# Gallus gallus AGPAT4 – PlsC domain-containing protein [E1BY49]

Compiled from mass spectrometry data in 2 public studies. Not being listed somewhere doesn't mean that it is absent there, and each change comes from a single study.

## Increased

  day 15 vs day 1 of chondrogenic culture, in chondrogenic micromass cultures from chicken embryonic limb bud chondroprogenitor cells: 1.8× (n=3)
  day 6 vs day 1 of chondrogenic culture, in chondrogenic micromass cultures from chicken embryonic limb bud chondroprogenitor cells: 1.7× (n=3)

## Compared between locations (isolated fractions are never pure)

  migrasomes (collagen) vs cell body, in Gallus gallus embryo cells: 2.5× higher (n=3)